== PC 52:7 ==

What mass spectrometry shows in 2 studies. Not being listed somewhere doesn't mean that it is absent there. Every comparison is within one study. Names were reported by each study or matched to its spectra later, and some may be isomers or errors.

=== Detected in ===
HEK293 cells (Homo sapiens) — 1 study
HEK293T cells (Homo sapiens) — 1 study
eye (Mus musculus) — 1 study